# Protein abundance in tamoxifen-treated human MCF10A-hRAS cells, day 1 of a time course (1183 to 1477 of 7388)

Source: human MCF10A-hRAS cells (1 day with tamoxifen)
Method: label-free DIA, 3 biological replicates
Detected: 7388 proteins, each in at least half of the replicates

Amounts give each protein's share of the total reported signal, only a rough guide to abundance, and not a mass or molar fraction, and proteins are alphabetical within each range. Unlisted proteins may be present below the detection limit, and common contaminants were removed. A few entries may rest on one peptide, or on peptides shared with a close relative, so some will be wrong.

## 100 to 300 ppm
ACIN1, Apoptotic chromatin condensation inducer in the nucleus
CHMP1A, Charged multivesicular body protein 1a
EIF4E, Eukaryotic translation initiation factor 4E
IDI1, Isopentenyl-diphosphate Delta-isomerase 1
LDLR, Low-density lipoprotein receptor
MCM2, DNA replication licensing factor MCM2
MCM6, DNA replication licensing factor MCM6
MGA, MAX gene-associated protein
MYO6, Unconventional myosin-6
NRDC, Nardilysin
PDCD6, Programmed cell death protein 6
POLR2B, DNA-directed RNA polymerase II subunit RPB2
PPP1CA, Serine/threonine-protein phosphatase PP1-alpha catalytic subunit
SMARCA5, SWI/SNF-related matrix-associated actin-dependent regulator of chromatin subfamily A member 5
SRSF9, Serine/arginine-rich splicing factor 9

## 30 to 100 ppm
ABCC1, Multidrug resistance-associated protein 1
ACAA1, 3-ketoacyl-CoA thiolase, peroxisomal
ACBD3, Golgi resident protein GCP60
ACOT9, Acyl-coenzyme A thioesterase 9, mitochondrial
ACP1, Low molecular weight phosphotyrosine protein phosphatase
ACSL4, Long-chain-fatty-acid--CoA ligase 4
ADSL, Adenylosuccinate lyase
AGPS, Alkyldihydroxyacetonephosphate synthase, peroxisomal
ALDH1B1, Aldehyde dehydrogenase X, mitochondrial
ANKHD1, Ankyrin repeat and KH domain-containing protein 1
ANXA8L1, Annexin A8-like protein 1
AP2A2, AP-2 complex subunit alpha-2
APEX1, DNA repair nuclease/redox regulator APEX1
ARFIP1, Arfaptin-1
ARHGAP17, Rho GTPase-activating protein 17
ARHGAP18, Rho GTPase-activating protein 18
ARPC5L, Actin-related protein 2/3 complex subunit 5-like protein
ARPP19, cAMP-regulated phosphoprotein 19
ASPH, Aspartyl/asparaginyl beta-hydroxylase
ATG16L1, Autophagy-related protein 16-1
ATP5MG, ATP synthase F(0) complex subunit g, mitochondrial
ATP6AP2, Renin receptor
ATP6V0D1, V-type proton ATPase subunit d 1
ATP6V1C1, V-type proton ATPase subunit C 1
ATP6V1H, V-type proton ATPase subunit H
ATXN10, Ataxin-10
BANF1, Barrier-to-autointegration factor
BCAR1, Breast cancer anti-estrogen resistance protein 1
BCLAF1, Bcl-2-associated transcription factor 1
BID, BH3-interacting domain death agonist
BLVRB, Flavin reductase (NADPH)
BRIX1, Ribosome biogenesis protein BRX1 homolog
BUB3, Mitotic checkpoint protein BUB3
CAMK2G, Calcium/calmodulin-dependent protein kinase type II subunit gamma
CARS2, Probable cysteine--tRNA ligase, mitochondrial
CBX3, Chromobox protein homolog 3
CC2D1A, Coiled-coil and C2 domain-containing protein 1A
CCDC124, Coiled-coil domain-containing protein 124
CDC5L, Cell division cycle 5-like protein
CDCP1, CUB domain-containing protein 1
CDH3, Cadherin-3
CHMP4B, Charged multivesicular body protein 4b
CHORDC1, Cysteine and histidine-rich domain-containing protein 1
CHP1, Calcineurin B homologous protein 1
CIAPIN1, Anamorsin
CLIC3, Chloride intracellular channel protein 3
CLINT1, Clathrin interactor 1
CLIP1, CAP-Gly domain-containing linker protein 1
CLNS1A, Methylosome subunit pICln
CLPTM1, Putative lipid scramblase CLPTM1
COPS4, COP9 signalosome complex subunit 4
COPZ1, Coatomer subunit zeta-1
COX7A2, Cytochrome c oxidase subunit 7A2, mitochondrial
CRK, Adapter molecule crk
CRYBG2, Beta/gamma crystallin domain-containing protein 2
CTBP1, C-terminal-binding protein 1
CTDP1, RNA polymerase II subunit A C-terminal domain phosphatase
CTNNA2, Catenin alpha-2
CUL4B, Cullin-4B
CYB5B, Cytochrome b5 type B
DAP3, Small ribosomal subunit protein mS29
DBNL, Drebrin-like protein
DCPS, m7GpppX diphosphatase
DCUN1D5, DCN1-like protein 5
DCXR, L-xylulose reductase
DDX54, ATP-dependent RNA helicase DDX54
DIABLO, Diablo IAP-binding mitochondrial protein
DIP2B, Disco-interacting protein 2 homolog B
DKC1, H/ACA ribonucleoprotein complex subunit DKC1
DNAJA3, DnaJ homolog subfamily A member 3, mitochondrial
DNAJC11, DnaJ homolog subfamily C member 11
DNAJC13, DnaJ homolog subfamily C member 13
DRG1, Developmentally-regulated GTP-binding protein 1
DTYMK, Thymidylate kinase
DUT, Deoxyuridine 5'-triphosphate nucleotidohydrolase, mitochondrial
DYNC1I2, Cytoplasmic dynein 1 intermediate chain 2
DYNC1LI1, Cytoplasmic dynein 1 light intermediate chain 1
DYNC1LI2, Cytoplasmic dynein 1 light intermediate chain 2
DYNLRB1, Dynein light chain roadblock-type 1
EBNA1BP2, Probable rRNA-processing protein EBP2
ECHDC1, Ethylmalonyl-CoA decarboxylase
ECI1, Enoyl-CoA delta isomerase 1, mitochondrial
EEF1E1, Eukaryotic translation elongation factor 1 epsilon-1
EIF1, Eukaryotic translation initiation factor 1
EIF2AK2, Interferon-induced, double-stranded RNA-activated protein kinase
ELP4, Elongator complex protein 4
EMD, Emerin
ENAH, Protein enabled homolog
EPHX1, Epoxide hydrolase 1
EPS15L1, Epidermal growth factor receptor substrate 15-like 1
ETHE1, Persulfide dioxygenase ETHE1, mitochondrial
EWSR1, RNA-binding protein EWS
EXOSC10, Exosome complex component 10
F11R, Junctional adhesion molecule A
FAM162A, Protein FAM162A
FAM83A, Protein FAM83A
FAM83H, Protein FAM83H
FAM98A, Protein FAM98A
FEN1, Flap endonuclease 1
FKBP15, FK506-binding protein 15
GAK, Cyclin-G-associated kinase
GALNT2, Polypeptide N-acetylgalactosaminyltransferase 2
GAPVD1, GTPase-activating protein and VPS9 domain-containing protein 1
GBF1, Golgi-specific brefeldin A-resistance guanine nucleotide exchange factor 1
GGH, Gamma-glutamyl hydrolase
GIGYF2, GRB10-interacting GYF protein 2
GIT1, ARF GTPase-activating protein GIT1
GLG1, Golgi apparatus protein 1
GLOD4, Glyoxalase domain-containing protein 4
GNAI2, Guanine nucleotide-binding protein G(i) subunit alpha-2
GOLGB1, Golgin subfamily B member 1
GPX1, Glutathione peroxidase 1
GRHPR, Glyoxylate reductase/hydroxypyruvate reductase
GTF2F1, General transcription factor IIF subunit 1
GUK1, Guanylate kinase
HCFC1, Host cell factor 1
HEXB, Beta-hexosaminidase subunit beta
HP1BP3, Heterochromatin protein 1-binding protein 3
HSD17B12, Very-long-chain 3-oxoacyl-CoA reductase
IGF2BP3, Insulin-like growth factor 2 mRNA-binding protein 3
ILVBL, 2-hydroxyacyl-CoA lyase 2
IMPDH1, Inosine-5'-monophosphate dehydrogenase 1
IPO9, Importin-9
ITGAV, Integrin alpha-V
IVL, Involucrin
KIAA0319L, Dyslexia-associated protein KIAA0319-like protein
KLC1, Kinesin light chain
KPNA2, Importin subunit alpha-1
KPNA4, Importin subunit alpha-3
LAMP1, Lysosome-associated membrane glycoprotein 1
LRRFIP1, Leucine-rich repeat flightless-interacting protein 1
LSM3, U6 snRNA-associated Sm-like protein LSm3
LYAR, Cell growth-regulating nucleolar protein
MAP1S, Microtubule-associated protein 1S
MAP7D1, MAP7 domain-containing protein 1
MCTS1, Malignant T-cell-amplified sequence 1
MDN1, Midasin
MEAK7, MTOR-associated protein MEAK7
MPRIP, Myosin phosphatase Rho-interacting protein
MRPL15, Large ribosomal subunit protein uL15m
MRPL37, Large ribosomal subunit protein mL37
MRPL45, Large ribosomal subunit protein mL45
MRPS27, Small ribosomal subunit protein mS27
MRPS7, Small ribosomal subunit protein uS7m
MTHFD1L, Monofunctional C1-tetrahydrofolate synthase, mitochondrial
MTREX, Exosome RNA helicase MTR4
MUTYH, Adenine DNA glycosylase
MYDGF, Myeloid-derived growth factor
NAGA, Alpha-N-acetylgalactosaminidase
NAXE, NAD(P)H-hydrate epimerase
NCCRP1, F-box only protein 50
NCKAP1, Nck-associated protein 1
NDUFA13, NADH dehydrogenase [ubiquinone] 1 alpha subcomplex subunit 13
NDUFAB1, Acyl carrier protein, mitochondrial
NDUFAF2, NADH dehydrogenase [ubiquinone] 1 alpha subcomplex assembly factor 2
NDUFB10, NADH dehydrogenase [ubiquinone] 1 beta subcomplex subunit 10
NDUFB4, NADH dehydrogenase [ubiquinone] 1 beta subcomplex subunit 4
NDUFV1, NADH dehydrogenase [ubiquinone] flavoprotein 1, mitochondrial
NF2, Merlin
NIT2, Omega-amidase NIT2
NLN, Neurolysin, mitochondrial
NMRAL1, NmrA-like family domain-containing protein 1
NOL6, Nucleolar protein 6
NPM3, Nucleoplasmin-3
NT5E, 5'-nucleotidase
NUDT5, ADP-sugar pyrophosphatase
NUP50, Nuclear pore complex protein Nup50
NUP98, Nuclear pore complex protein Nup98-Nup96
OCIAD1, OCIA domain-containing protein 1
OGA, Protein O-GlcNAcase
OXCT1, Succinyl-CoA:3-ketoacid coenzyme A transferase 1, mitochondrial
PDAP1, 28 kDa heat- and acid-stable phosphoprotein
PFAS, Phosphoribosylformylglycinamidine synthase
PFDN5, Prefoldin subunit 5
PFDN6, Prefoldin subunit 6
PLAA, Phospholipase A-2-activating protein
PLCB3, 1-phosphatidylinositol 4,5-bisphosphate phosphodiesterase beta-3
PMM2, Phosphomannomutase 2
POLDIP2, Polymerase delta-interacting protein 2
POLR1C, DNA-directed RNA polymerases I and III subunit RPAC1
PPM1G, Protein phosphatase 1G
PPME1, Protein phosphatase methylesterase 1
PPP1R7, Protein phosphatase 1 regulatory subunit 7
PPP3CA, Protein phosphatase 3 catalytic subunit alpha
PPP6R1, Serine/threonine-protein phosphatase 6 regulatory subunit 1
PRR5-ARHGAP8, PRR5-ARHGAP8 readthrough
PTBP2, Polypyrimidine tract-binding protein 2
PTK2, Focal adhesion kinase 1
PTK2B, Protein-tyrosine kinase 2-beta
PXN, Paxillin
QDPR, Dihydropteridine reductase
RABGGTA, Geranylgeranyl transferase type-2 subunit alpha
RALB, Ras-related protein Ral-B
RANBP10, Ran-binding protein 10
RBM25, RNA-binding protein 25
RBM3, RNA-binding protein 3
RBM4, RNA-binding protein 4
RNPS1, RNA-binding protein with serine-rich domain 1
RPL26, Large ribosomal subunit protein uL24
RPL36A, Large ribosomal subunit protein eL42
RPS10P5, Putative ribosomal protein eS10-like
RRAS2, Ras-related protein R-Ras2
RRM1, Ribonucleoside-diphosphate reductase large subunit
RRP9, U3 small nucleolar RNA-interacting protein 2
RRS1, Ribosome biogenesis regulatory protein homolog
SAFB2, Scaffold attachment factor B2
SAMM50, Sorting and assembly machinery component 50 homolog
SAR1A, Small COPII coat GTPase SAR1A
SARNP, SAP domain-containing ribonucleoprotein
SCFD1, Sec1 family domain-containing protein 1
SEC14L2, SEC14-like protein 2
SEC16A, Protein transport protein Sec16A
SEC22B, Vesicle-trafficking protein SEC22b
SEC23IP, SEC23-interacting protein
SEC61G, Protein transport protein Sec61 subunit gamma
SERPINB8, Serpin B8
SHTN1, Shootin-1
SKIC3, Superkiller complex protein 3
SMARCA4, SWI/SNF-related matrix-associated actin-dependent regulator of chromatin subfamily A member 4
SMC3, Structural maintenance of chromosomes protein 3
SMS, Spermine synthase
SNU13, Ribonucloprotein
SNX1, Sorting nexin-1
SNX2, Sorting nexin-2
SPAG9, C-Jun-amino-terminal kinase-interacting protein 4
SPTLC1, Serine palmitoyltransferase 1
SRP54, Signal recognition particle subunit SRP54
SRP68, Signal recognition particle subunit SRP68
SRP72, Signal recognition particle subunit SRP72
SRP9, Signal recognition particle 9 kDa protein
SRPRA, Signal recognition particle receptor subunit alpha
SRRT, Serrate RNA effector molecule homolog
SRSF11, Serine/arginine-rich splicing factor 11
STAT3, Signal transducer and activator of transcription 3
STIM1, Stromal interaction molecule 1
STK24, Serine/threonine-protein kinase 24
SUCLA2, Succinate--CoA ligase [ADP-forming] subunit beta, mitochondrial
SUPT5H, Transcription elongation factor SPT5
SUPT6H, Transcription elongation factor SPT6
SURF4, Surfeit locus protein 4
TACSTD2, Tumor-associated calcium signal transducer 2
TARDBP, TAR DNA-binding protein 43
TCERG1, Transcription elongation regulator 1
TES, Testin
TFIP11, Tuftelin-interacting protein 11
TGM2, Protein-glutamine gamma-glutamyltransferase 2
THOC2, THO complex subunit 2
THOP1, Thimet oligopeptidase
THRAP3, Thyroid hormone receptor-associated protein 3
TIMM13, Mitochondrial import inner membrane translocase subunit Tim13
TIMM44, Mitochondrial import inner membrane translocase subunit TIM44
TMED2, Transmembrane emp24 domain-containing protein 2
TMEM165, Putative divalent cation/proton antiporter TMEM165
TP53I3, Quinone oxidoreductase PIG3
TRA2B, Transformer-2 protein homolog beta
TRIM16, Tripartite motif-containing protein 16
TRIP12, E3 ubiquitin-protein ligase TRIP12
TRMT10C, tRNA methyltransferase 10 homolog C
TSN, Translin
TSR1, Pre-rRNA-processing protein TSR1 homolog
TST, Thiosulfate sulfurtransferase
TTC1, Tetratricopeptide repeat protein 1
TWF2, Twinfilin-2
TXNDC12, Thioredoxin domain-containing protein 12
TXNRD1, Thioredoxin reductase 1, cytoplasmic
U2SURP, U2 snRNP-associated SURP motif-containing protein
UCHL5, Ubiquitin carboxyl-terminal hydrolase isozyme L5
UFD1, Ubiquitin recognition factor in ER-associated degradation protein 1
UQCRQ, Cytochrome b-c1 complex subunit 8
VAPB, Vesicle-associated membrane protein-associated protein B/C
VPS16, Vacuolar protein sorting-associated protein 16 homolog
VPS52, Vacuolar protein sorting-associated protein 52 homolog
VTA1, Vacuolar protein sorting-associated protein VTA1 homolog
WDR36, WD repeat-containing protein 36
XPNPEP1, Xaa-Pro aminopeptidase 1
XPO7, Exportin-7
XPOT, Exportin-T
YBX3, Y-box-binding protein 3
ZC3H7A, Zinc finger CCCH domain-containing protein 7A
ZNF185, Zinc finger protein 185